## Mus musculus Dnmt3a – DNA (cytosine-5)-methyltransferase 3A

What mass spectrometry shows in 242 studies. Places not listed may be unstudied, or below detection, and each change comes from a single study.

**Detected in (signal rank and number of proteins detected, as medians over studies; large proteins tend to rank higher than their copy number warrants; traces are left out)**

- B cells	no. 220 of 7500 (1 study)
- activated CD4+ T cells	no. 260 of 4600 (2 studies, 220 to 310)
- embryo head	no. 480 of 7400 (1 study)
- anterior presomitic mesoderm	no. 580 of 7500 (1 study)
- somites	no. 660 of 7500 (1 study)
- posterior presomitic mesoderm	no. 680 of 7400 (1 study)
- lymph node T cells	no. 770 of 7000 (1 study)
- Th17 cells	no. 790 of 6000 (1 study)
- blood progenitor cells	no. 970 of 8300 (1 study)
- N9 microglia	no. 860 of 6300 (1 study)
- neocortex	no. 790 of 5100 (1 study)
- retinal progenitor cells	no. 800 of 4700 (1 study)
- NSC-34 cells	no. 1000 of 6300 (1 study)
- spermatocytes	no. 1100 of 7000 (1 study)
- tail tendon	no. 650 of 2300 (1 study)
- neuroblastoma tumor	no. 1300 of 8200 (2 studies)
- cortical neurons (Mus musculus with West Nile virus)	no. 1100 of 4800 (1 study)
- T cells	no. 1200 of 6100 (3 studies, 960 to 2700)
- embryonic stem cells	no. 1100 of 4900 (18 studies, middle half 760 to 1400)
- MIN6 cells	no. 1400 of 8300 (1 study)
- retina	no. 1100 of 4800 (7 studies, 820 to 2000)
- pancreatic epithelial cells	no. 1200 of 5400 (1 study)
- cardiac outflow tract	no. 1400 of 6200 (1 study)
- inhibitory forebrain neurons	no. 1100 of 3800 (1 study)
- gastruloids	no. 1300 of 5000 (1 study)
- activated splenocytes	no. 1300 of 5000 (1 study)
- MII oocytes	no. 1300 of 5200 (3 studies, 1100 to 1300)
- Th2 cells	no. 1600 of 7200 (2 studies, 500 to 2600)
- embryo	no. 1400 of 5400 (2 studies, 1300 to 1500)
- cortical neurons	no. 1400 of 5800 (6 studies, 350 to 4200)
- T-cell blasts	no. 1200 of 4100 (1 study)
- IMG microglial cells	no. 1700 of 7700 (2 studies)
- cerebellum	no. 1500 of 5500 (5 studies, 330 to 2400)
- late 1-cell embryo	no. 1500 of 5200 (2 studies, 1400 to 1600)
- MutuDC cells	no. 1600 of 6400 (1 study)
- MH22a cells	no. 1600 of 6300 (1 study)
- thymus	no. 1900 of 7900 (2 studies, 1300 to 2400)
- neural progenitor cells	no. 1500 of 4600 (2 studies, 1300 to 1600)
- ML-1 cells	no. 1800 of 7000 (1 study)
- Neuro-2a cells	no. 1800 of 6900 (3 studies, 1400 to 2300)
- cortical GFP-negative cells	no. 1500 of 4700 (1 study)
- CD8+ T cells	no. 1900 of 6800 (10 studies, middle half 1300 to 2500)
- head	no. 1700 of 5800 (1 study)
- BV-2 cells	no. 1800 of 6100 (4 studies, 1400 to 2700)
- osteoclasts	no. 1400 of 3400 (1 study)
- glomerulus	no. 1700 of 5100 (4 studies, 1400 to 4200)
- activated B cells	no. 2200 of 7800 (2 studies, 2000 to 2500)
- bone marrow-derived macrophages	no. 2000 of 6200 (7 studies, 880 to 3700)
- forebrain excitatory neurons	no. 1800 of 4700 (1 study)
- blood myeloid cells	no. 2000 of 6000 (1 study)
- spinal cord neural stem cells	no. 1900 of 5400 (1 study)
- immortalized bone marrow-derived macrophages	no. 1900 of 5100 (3 studies, 620 to 2700)
- CD4+ T cells	no. 2300 of 7100 (6 studies, 870 to 3800)
- E0771 cells	no. 2200 of 6000 (1 study)
- GT1-7 cells	no. 1800 of 4200 (1 study)
- oocytes	no. 1700 of 3600 (3 studies, 810 to 2300)
- full-grown oocytes	no. 1700 of 3800 (2 studies, 1300 to 2100)
- Ba/F3 cells	no. 2100 of 5300 (2 studies, 2000 to 2200)
- skeletal muscle	no. 2400 of 6500 (3 studies, 2000 to 4200)
- brainstem	no. 1700 of 3300 (1 study)
- CGR8 cells	no. 2300 of 6000 (1 study)
- visceral adipose tissue	no. 2800 of 8700 (1 study)
- cortical astrocytes	no. 2400 of 6500 (1 study)
- macrophages	no. 2200 of 5500 (2 studies, 1800 to 2600)
- neural stem cells	no. 2400 of 6500 (2 studies, 1200 to 3600)
- J774A.1 cells	no. 2300 of 5900 (1 study)
- fetal liver HSPCs	no. 1900 of 3800 (1 study)
- bone marrow inflammatory monocytes	no. 2500 of 6700 (1 study)
- hippocampal neurons	no. 2600 of 7300 (2 studies, 2300 to 2900)
- mixed forebrain culture	no. 1800 of 3300 (1 study)
- spinal cord	no. 1800 of 3300 (1 study)
- preosteoclasts	no. 2300 of 5600 (1 study)
- lung	no. 2800 of 8400 (3 studies, 1800 to 6000)
- forepaw	no. 1800 of 3500 (1 study)
- subcutaneous adipose tissue	no. 2900 of 8700 (1 study)
- primary neurons	no. 3000 of 9200 (1 study)
- bone marrow pro/pre-B cells	no. 2000 of 4200 (1 study)
- B16-F10 cells	no. 2700 of 7400 (1 study)
- podocytes	no. 2700 of 7400 (1 study)
- back skin	no. 1900 of 3600 (1 study)
- Hoxb8 progenitor cells	no. 2200 of 4800 (1 study)
- mast cells	no. 2700 of 6600 (1 study)
- late 2-cell embryo	no. 2400 of 5200 (2 studies, 2300 to 2500)
- intestinal crypts	no. 2100 of 4100 (1 study)
- spinal cord stem cell cultures	no. 2400 of 4900 (1 study)
- lens	no. 1900 of 3100 (2 studies, 1800 to 2000)
- blastocyst	no. 2500 of 5200 (2 studies, 2100 to 2900)
- spermatogonia	no. 3000 of 7300 (1 study)
- MEF cells	no. 2600 of 5100 (1 study)
- ovary	no. 3000 of 6900 (2 studies, 2100 to 4000)
- heart	no. 2600 of 4900 (3 studies, 2200 to 2700)
- intestinal epithelial cells	no. 3200 of 7300 (1 study)
- liver	no. 3000 of 6200 (6 studies, 2400 to 3800)
- lineage-negative bone marrow cells	no. 2500 of 4000 (1 study)
- blood basophils	no. 2400 of 3700 (1 study)
- B16 cells	no. 2900 of 5600 (1 study)
- Y1 cells	no. 2300 of 3400 (1 study)
- Paneth cells	no. 2700 of 4600 (1 study)
- cerebral cortex	no. 3300 of 7000 (3 studies, 2000 to 4400)
- cytotoxic T cells	no. 3200 of 6600 (5 studies, 2800 to 3800)
- naive CD4+ T cells	no. 2600 of 4200 (2 studies, 2600 to 2700)
- brown adipose tissue	no. 3700 of 7900 (1 study)
- Paneth cells (Mus musculus with Salmonella enterica)	no. 2900 of 4600 (1 study)
- spleen B cells	no. 3300 of 5900 (2 studies, 2900 to 3700)
- BMA3.1A7 cells	no. 3200 of 5500 (1 study)
- hepatocytes	no. 3600 of 7100 (2 studies, 3200 to 4100)
- RAW264.7 cells	no. 3100 of 5100 (4 studies, 920 to 3700)
- spinal cord macrophages	no. 3900 of 8400 (1 study)
- colon epithelial cells	no. 3800 of 7300 (2 studies, 3100 to 4500)
- preMegE bone marrow progenitors	no. 2900 of 4200 (1 study)
- microglia	no. 4100 of 8500 (2 studies, 3300 to 5000)
- small intestine epithelium	no. 3100 of 4900 (1 study)
- glomeruli	no. 4500 of 9700 (1 study)
- colon (Mus musculus with Citrobacter rodentium)	no. 3100 of 4700 (1 study)
- brain endothelial cells	no. 3400 of 5500 (1 study)
- AML cells	no. 3500 of 5600 (1 study)
- NIH-3T3 cells	no. 3900 of 6800 (3 studies, 1400 to 4700)
- hematopoietic progenitor cells	no. 3900 of 6600 (1 study)
- immortalized macrophages	no. 3400 of 4900 (1 study)
- hepatoma cells	no. 4500 of 8600 (1 study)
- lung tumor	no. 3600 of 5500 (1 study)
- kidney glomerulus	no. 4600 of 8800 (1 study)
- diaphragm	no. 3900 of 6100 (1 study)
- cancer-associated fibroblasts	no. 3700 of 5500 (1 study)
- embryonic fibroblasts	no. 4500 of 7700 (3 studies, 3700 to 4600)
- testis	no. 4900 of 8900 (2 studies, 3100 to 6700)
- splenic red pulp macrophages	no. 4200 of 6400 (1 study)
- spleen	no. 5100 of 8300 (5 studies, 2900 to 5400)
- fibroblasts	no. 5100 of 7900 (1 study)
- forebrain	no. 5000 of 7600 (1 study)
- gonadal white adipocytes	no. 5200 of 7600 (1 study)
- striatum	no. 5800 of 8800 (1 study)

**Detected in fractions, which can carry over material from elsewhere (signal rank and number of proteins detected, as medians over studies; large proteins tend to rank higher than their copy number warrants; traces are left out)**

- liver, extracellular matrix	no. 67 of 2800 (1 study)
- early differentiated embryonic stem cells, chromatin	no. 310 of 4200 (1 study)
- embryonic stem cells, mitotic chromosomes	no. 270 of 3100 (1 study)
- pancreas, soluble fraction	no. 360 of 4000 (1 study)
- epiblast stem cells, chromatin	no. 520 of 4000 (1 study)
- leptotene/zygotene spermatocytes, chromatin	no. 370 of 1700 (1 study)
- embryonic fibroblasts, chromatin gradient fraction 3	no. 290 of 990 (1 study)
- embryonic stem cells, chromatin	no. 590 of 3500 (5 studies, 120 to 790)
- embryonic stem cells, nucleus	no. 710 of 4900 (2 studies, 390 to 1000)
- embryonic fibroblasts, chromatin gradient fraction 4	no. 530 of 1900 (1 study)
- pluripotent stem cells, chromatin	no. 1600 of 5600 (1 study)

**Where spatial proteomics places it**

- nucleus, including nuclear pore complex	cortical neurons
- nuclear pore complex/nuclear	primary neurons
- nuclear chromatin	E14TG2a cells
- chromatin	E14TG2a cells

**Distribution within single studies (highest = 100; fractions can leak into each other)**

- MII oocytes 100, late 1-cell embryo 62, late 2-cell embryo 35
- MII oocytes 100, late 1-cell embryo 91, late 2-cell embryo 40, 4-cell embryo 40, down to 8-cell embryo 30
- BV-2 cells 100, microglia 17, cultured microglia 6
- cerebellum 100, cerebral cortex 42, hippocampus 28
- fractions of neural stem cells: nucleus 100, whole 7, cytosol 7

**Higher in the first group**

- LPS + IL-4 stimulation vs naive — primary B cells from mouse lymph nodes, activated in culture — 19-fold (n=3)
- activated vs naive — primary B cells from mouse lymph nodes — 7.8-fold (n=3)
- LPS and IL-4 (24 h) vs naive — CD19+ B cells sorted from lymph nodes of adult C57BL/6 mice — 5.1-fold (n=3)
- anti-CD40 (40 h) vs naive — B cells purified from lymph nodes of adult C57BL/6 mice — 4.5-fold (n=3)
- anti-CD40 + IL-4 (40 h) vs naive — B cells purified from lymph nodes of adult C57BL/6 mice — 13-fold (n=3)
- anti-IgM (40 h) vs naive — B cells purified from lymph nodes of adult C57BL/6 mice — 15-fold (n=3)
- anti-IgM + anti-CD40 (40 h) vs naive — B cells purified from lymph nodes of adult C57BL/6 mice — 16-fold (n=3); this study has 2 more such comparisons
- CD3/CD28 activation for 24 h vs non-stimulated, empty vector — primary CD4+ T cells from mice transduced with an empty vector — 1.6-fold (n=4)
- CD3/CD28 stimulation for 48 h vs not stimulated, Foxk1 knockout — CD8+ T cells from wild-type mice — 4.7-fold (n=4)
- CRM12 C. rodentium-attached cells (6 dpi) vs uninfected — EpCAM+ colonic epithelial cells sorted from distal colon of C57BL/6 mice — 1.3-fold (n=3)
- 4.5 h anti-CD3 restimulation vs IL-2 only, wild type — in vitro activated cytotoxic T lymphocytes from mouse, maintained in IL-2 — 1.9-fold (n=4)
- 4.5 h anti-CD3 restimulation vs IL-2 only, Usp30 knockout — in vitro activated cytotoxic T lymphocytes from mouse, maintained in IL-2 — 1.7-fold (n=4)
- TCR restimulation (4 h) vs unstimulated — cytotoxic CD8+ T cells (CTL) generated in culture from P14 TCR-transgenic mouse lymphocytes — 8-fold (n=3)
- anti-CD3 restimulation (4.5 h) vs IL-2 maintained unstimulated, both untreated — mouse cytotoxic T lymphocytes (CD8+ effector T cells) expanded in culture — 1.7-fold (n=4)
- CYLD-deficient vs wild-type, day 4 of reprogramming — mouse embryonic fibroblasts and early iPSC colonies during reprogramming with Yamanaka factors — 1.6-fold (n=3)
- day 3 vs day 0 of reprogramming, wild-type — mouse embryonic fibroblasts and early iPSC colonies during reprogramming with Yamanaka factors — 5.8-fold (n=3)
- day 3 vs day 0 of reprogramming, CYLD-deficient — mouse embryonic fibroblasts and early iPSC colonies during reprogramming with Yamanaka factors — 5.3-fold (n=3)
- 24 h of epiblast-like cell induction vs untreated — mouse embryonic stem cells (E14TG2a) differentiated towards epiblast-like cells — 770-fold (n=4)
- 48 h of epiblast-like cell induction vs untreated — mouse embryonic stem cells (E14TG2a) differentiated towards epiblast-like cells — 2800-fold (n=4)
- 72 h of epiblast-like cell induction vs untreated — mouse embryonic stem cells (E14TG2a) differentiated towards epiblast-like cells — 2000-fold (n=4)
- serum/LIF steady state vs 2iL ground state — mouse E14Tg2a embryonic stem cells — 42-fold (n=3)
- epiblast-like stem cells (72 h) vs 2iL ground state — mouse E14Tg2a embryonic stem cells — 290-fold (n=3)
- 2iL to serum/LIF for 1 day vs 2iL — mouse E14Tg2a embryonic stem cells — 35-fold (n=3)
- 2iL to serum/LIF for 3 days vs 2iL — mouse E14Tg2a embryonic stem cells — 170-fold (n=3); this study has 5 more such comparisons
- XO vs XX wild type — female 1.8 XX mouse embryonic stem cells — 4.2-fold (n=6)
- epiblast-like cells (48 h differentiation) vs naive embryonic stem cells, both wild type — epiblast-like cells differentiated for 48 h from mouse J1 embryonic stem cells vs naive mouse J1 embryonic stem cells cultured in 2i/LIF — 40-fold (n=3)
- 48 h vs 0 h — mouse embryonic stem cell-derived gastruloids — 2.7-fold (n=3)
- 72 h vs 0 h — mouse embryonic stem cell-derived gastruloids — 1.6-fold (n=3)
- 96 h vs 0 h — mouse embryonic stem cell-derived gastruloids — 1.6-fold (n=3)
- Igf2bp2 overexpression vs empty vector — hematopoietic stem cells from mice — 1.7-fold (n=5)
- Lrrc58 siRNA B vs scramble siRNA — primary hepatocytes isolated from mouse liver, cultured — 1.5-fold (n=5)
- CDAHFD vs regular chow — liver of mice — 1.7-fold (n=6)
- CCl4 vs olive oil control — liver of male C57BL/6 mice — 2-fold (n=3)
- liver-specific Lonp1 knockout vs wild type — liver of mice — 3-fold (n=3)
- high-fat diet vs normal chow diet — liver of mice — 1.7-fold (n=8)
- bleomycin (21 days) vs PBS, in wild type — lung of adult C57BL/6J mice — 1.4-fold (n=3)
- Cmtr1 conditional knockout vs control — FACS-sorted naive CD4 T cells from mouse lymph nodes — 1.5-fold (n=3)
- 24 h activation with anti-CD3/CD28 vs resting, young mice — naive CD4+ T cells purified from spleens of mice — 33-fold (n=3)
- postnatal day 10 vs day 5 — oocytes isolated from mouse ovaries — 4.2-fold (n=6)
- cerulein-induced acute pancreatitis vs sham — pancreas of mice — 2.1-fold (n=6)
- round spermatids vs late diplotene spermatocytes — sorted male germ cells from mouse testis — 6.4-fold (n=3)
- spared nerve injury vs sham surgery, 14 days after — sciatic nerve of 4-week-old male mice — 1.7-fold (n=6)

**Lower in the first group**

- MYCi361 vs untreated, both activated — primary B cells from mouse lymph nodes — 2.7-fold (n=3)
- TLR9 ligand added vs none, in wild-type B cells stimulated with anti-IgM and anti-CD40 — splenic CD23+ B cells from mice, purified and stimulated in vitro — 2.7-fold (n=4)
- TLR9 ligand added vs none, in Rock1 knockout B cells stimulated with anti-IgM and anti-CD40 — splenic CD23+ B cells from mice, purified and stimulated in vitro — 3.1-fold (n=4)
- FOXO inhibitor vs none, both under mTOR inhibitor for 5 days — single pre-implantation mouse embryos — 1.8-fold (n=4)
- FOXO inhibitor vs none, both with L-carnitine under mTOR inhibitor for 5 days — single pre-implantation mouse embryos — 1.9-fold (n=5)
- Compound 27 Elovl1 inhibitor (7 days) vs vehicle — membrane fraction of bone marrow cells from INR leukemic mice co-cultured with bone marrow endothelial cells — quantified only in 7 d vehicle (n=3)
- LPS (48 h) vs untreated, wild type — bone marrow-derived macrophages from mice — 11-fold (n=3)
- 4 weeks vs 1 week of age — brain of C57BL/6J mice — 4.7-fold (n=9)
- PD184352 (2 uM) vs no inhibitor, both GP33-stimulated for 24 h — CD8 T cells sorted from lymph nodes of P14 TCR-transgenic mice after in vitro peptide stimulation — 1.6-fold (n=3)
- C. rodentium-attached vs non-attached cells, wild-type infection at 6 dpi — EpCAM+ colonic epithelial cells sorted from distal colon of C57BL/6 mice — 1.6-fold (n=3)
- C. rodentium-attached vs non-attached cells, CRM12 infection at 6 dpi — EpCAM+ colonic epithelial cells sorted from distal colon of C57BL/6 mice — 1.4-fold (n=3)
- cycloheximide vs none, during 4.5 h anti-CD3 restimulation, wild type — in vitro activated cytotoxic T lymphocytes from mouse, maintained in IL-2 — 2-fold (n=4)
- cycloheximide vs none, during 4.5 h anti-CD3 restimulation, Usp30 knockout — in vitro activated cytotoxic T lymphocytes from mouse, maintained in IL-2 — 1.7-fold (n=4)
- 2i + LIF medium vs serum + LIF medium — 46C mouse embryonic stem cells — 5.5-fold (n=2)
- day 4 neutrophils vs day 0 progenitors, control cells — neutrophils differentiated from mouse Hoxb8 cells for 4 days vs mouse Hoxb8 cell-derived progenitors, before differentiation — 2.3-fold (n=3)
- LPS (24 h) vs untreated — immortalized mouse macrophages (wild type) — 2.3-fold (n=3)
- LPS (24 h) vs untreated, in MARCKS knockout cells — immortalized mouse macrophages with CRISPR MARCKS knockout — 2.9-fold (n=3)
- differentiated enterocyte-like state (Wnt inhibition with IWP-2) vs crypt-like state (Wnt stimulation with CHIR99021) — mini-gut organoids grown from mouse Lgr5+ intestinal stem cells in Matrigel — 2.7-fold (n=3)
- differentiated (Wnt inhibition, IWP-2) vs crypt-like (Wnt stimulation, CHIR99021) — mini-gut organoids grown in Matrigel from mouse Lgr5+ intestinal stem cells — 2.6-fold (n=3)
- Coxiella burnetii infection vs uninfected — extracellular vesicles from J774 mouse macrophage cultures — 1.7-fold
- 4 weeks vs 1 week of age — kidney of C57BL/6J mice — 5.7-fold (n=10)
- late 2-cell embryo vs late 1-cell embryo — mouse oocytes and preimplantation embryos — 2.3-fold (n=3)
- NPLC0393 vs no NPLC0393, both with CCl4 — liver of male C57BL/6 mice — 1.6-fold (n=3)
- lanifibranor (30 mg/kg, 21 days) vs vehicle — liver of female Lal-/- (lysosomal acid lipase-deficient) mice — 1.6-fold (n=4)
- Neisseria OMVs (50 µg/mL, 24 h) vs PBS — mouse macrophages in culture — 1.6-fold (n=3)
- IgE and IL-4 vs untreated — cultured primary mouse mast cells — 1.6-fold (n=4)
- osmotic stress (sucrose 450 mosm/L, 24 h) vs control medium, both mock transfected — mouse embryonic fibroblast (MEF) cells — 1.8-fold (n=5)
- osmotic stress (sucrose 450 mosm/L, 24 h) vs control medium, both Bpgm knockdown — mouse embryonic fibroblast (MEF) cells — 1.9-fold (n=5)
- 4F mini-oocytes (day 21) vs in vivo fully grown oocytes — oocyte-like cells (mini-oocytes) induced in culture from mouse embryonic stem cells vs fully grown oocytes collected from ovaries of mice — 21-fold (n=3)
- 8F mini-oocytes (day 21) vs in vivo fully grown oocytes — oocyte-like cells (mini-oocytes) induced in culture from mouse embryonic stem cells vs fully grown oocytes collected from ovaries of mice — 6.8-fold (n=3)
- E15.5 vs E14 — neocortex lysate of CD-1 mice — 2.2-fold (n=3)
- 14-week-old vs 4-week-old females — paw skin (dermis and epidermis) of C57BL/6J mice — 1.9-fold (n=4)
- PKC-alpha knockout vs wild type, both treated with PMA — retinas of adult mice treated ex vivo with phorbol ester (PMA) — 1.5-fold (n=4)
- AdipoR1 knockout vs wild type — neural retina of mice — 3.6-fold (n=6)
- imiquimod with vehicle gel vs vehicle gel only — back skin of adult mice — 1.6-fold (n=6)
- zygotene vs leptotene spermatocytes — sorted male germ cells from mouse testis — 3.2-fold (n=3)
- early pachytene vs zygotene spermatocytes — sorted male germ cells from mouse testis — 4.1-fold (n=3)

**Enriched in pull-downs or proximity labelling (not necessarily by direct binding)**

- β17-mCherry pull-down vs mCherry alone — anti-mCherry immunoprecipitates from lentivirally transduced primary cortical neurons of mouse embryos cultured in vitro — quantified only in β17 bait (n=4)
- MECP2 BioID pull-down vs luciferase BioID control — BioID streptavidin pull-downs from cultured mouse cortical neurons — 2.6-fold (n=3)
- flow-sorted mitotic chromosomes vs mitotic lysate pellet — mitotic lysate pellet of metaphase-arrested mouse E14Tg2a embryonic stem cells — 5.2-fold (n=3)
- H3K9me3-targeted ProtA-Turbo vs IgG-targeted control, in Suv39h wild-type cells — streptavidin pull-downs after antibody-targeted ProtA-Turbo biotinylation in mouse embryonic stem cells — 2.7-fold (n=2)
- TET1 pull-down from wild-type cells vs Tet1 knockout cells — anti-TET1 ChIP-MS pull-downs from mouse embryonic stem cells grown in serum plus LIF — 7.1-fold (n=3)

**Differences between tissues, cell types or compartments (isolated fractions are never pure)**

- GFP-positive interneurons vs GFP-negative cells, both from sham mice — Mus musculus — 1.7-fold higher (n=6)
- cTECs vs mTECs — Mus musculus — 1.4-fold lower (n=3)
- BFP-positive vs reporter-negative cells — FACS-sorted cells from mouse embryonic stem cell-derived gastruloids — 2.3-fold higher (n=3)
- nucleus vs whole cell input — mouse neural stem cells — 13-fold higher (n=4)
- nucleus vs cytosol — mouse neural stem cells — 15-fold higher (n=4)
- pDC vs cDC2 — Mus musculus — 1.9-fold lower (n=4)
- TIS vs parental cell lysate — Mus musculus T-cell blasts — 4.7-fold lower (n=3)
- exosomes vs parental cell lysate — Mus musculus T-cell blasts — 11-fold lower (n=3)

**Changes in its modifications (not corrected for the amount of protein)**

- S10 phosphorylation (UID22278): 1 Gy X-rays vs unirradiated, 0.5 h after irradiation — mouse IB10 embryonic stem cells — 3.7-fold higher (n=6)
- S102 phosphorylation (O88508): dexamethasone vs untreated, both insulin-stimulated — mouse 3T3-L1 adipocytes differentiated in culture — 2.1-fold lower (n=4)
- S102 phosphorylation (O88508): dexamethasone vs untreated, both unstimulated — mouse 3T3-L1 adipocytes differentiated in culture — 2.2-fold lower (n=4)
- S102 phosphorylation (O88508): 450 mOsm/l medium vs 350 mOsm/l control, both at 37 °C — quiescent primary lung fibroblasts from mice, grown to confluence in culture — 1.6-fold lower (n=2)
- S102 phosphorylation (O88508): 32 °C vs 37 °C, both in 350 mOsm/l medium — quiescent primary lung fibroblasts from mice, grown to confluence in culture — 1.7-fold higher (n=2)
- S13 phosphorylation (UID22279): 0.1 Gy X-rays vs unirradiated, 0.5 h after irradiation — mouse IB10 embryonic stem cells — 1.7-fold higher (n=6)
- S13 phosphorylation (UID22279): 1 Gy X-rays vs unirradiated, 0.5 h after irradiation — mouse IB10 embryonic stem cells — 3.8-fold higher (n=6)
- S251 phosphorylation (O88508): 24 h of epiblast-like cell induction vs untreated — mouse embryonic stem cells (E14TG2a) differentiated towards epiblast-like cells — 41-fold higher (n=4)
- S251 phosphorylation (O88508): 72 h of epiblast-like cell induction vs untreated — mouse embryonic stem cells (E14TG2a) differentiated towards epiblast-like cells — 150-fold higher (n=4)
- T257 phosphorylation (O88508): EPO vs untreated, wild-type JAK2 — mouse Ba/F3 pro-B cells expressing JAK2 — 1.6-fold lower (n=4)
- T257 phosphorylation (O88508): Ybx1 shRNA knockdown vs non-targeting shRNA — mouse Ba/F3 pro-B cells expressing JAK2 V617F — 1.6-fold higher (n=4)